Title: PLA2R1 (Secretory phospholipase A2 receptor), Homo sapiens [Q13018]

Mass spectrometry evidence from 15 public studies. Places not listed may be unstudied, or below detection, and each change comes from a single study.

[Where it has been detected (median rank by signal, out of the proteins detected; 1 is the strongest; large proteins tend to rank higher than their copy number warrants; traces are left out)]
* glomerulus  rank 650 of 1800 (4 studies, 100 to 1100)
* glomeruli  rank 1200 of 4000 (2 studies, 520 to 1800)
* AsPC-1 cells  rank 3700 of 6700 (1 study)
* kidney  rank 4000 of 6400 (1 study)
* endothelial colony forming cells  rank 5500 of 8300 (1 study)

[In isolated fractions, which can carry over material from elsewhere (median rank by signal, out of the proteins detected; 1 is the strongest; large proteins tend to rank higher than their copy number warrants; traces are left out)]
* HFFF-TERT fibroblasts, cell surface  rank 260 of 1900 (2 studies, 220 to 310)
* AsPC-1 cells, culture medium  rank 290 of 1300 (1 study)

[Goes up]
* in vitro differentiated human SGBS adipocytes | rosiglitazone vs DMSO (4 days) | 2.2× (n=4)
* in vitro differentiated human SGBS adipocytes | 10 µM TBBPS vs DMSO (4 days) | 1.6× (n=4)
* in vitro differentiated human SGBS adipocytes | 10 µM TCBPS vs DMSO (4 days) | 1.6× (n=4)
* in vitro differentiated human SGBS adipocytes | rosiglitazone vs DMSO (8 days) | 2.6× (n=3); this study has 2 more such comparisons

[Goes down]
* human induced pluripotent stem cells 201B7 vs human dermal fibroblasts HDF1388 in culture | iPSC 201B7 vs parental dermal fibroblasts | 4.2× (n=3)
* human RPE1 cells arrested in G1 with palbociclib | enlarged cells vs contact-inhibited cells, both in palbociclib for 6 days | 1.5× (n=3)
* in vitro differentiated human SGBS adipocytes | 10 µM TBBPA vs DMSO (8 days) | 1.6× (n=4)